Tc00.1047053507867.70 (Prefoldin subunit, putative) in Trypanosoma cruzi

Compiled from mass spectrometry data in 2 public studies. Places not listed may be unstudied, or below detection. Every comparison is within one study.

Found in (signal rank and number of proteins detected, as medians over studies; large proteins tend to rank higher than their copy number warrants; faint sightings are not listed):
  amastigotes | #550 of 4700 (1 study)
  epimastigotes | #1100 of 7500 (1 study)
  trypomastigotes | #730 of 3400 (1 study)
  cultured cells | #580 of 1900 (1 study)
  cultured cells | #1200 of 1900 (1 study)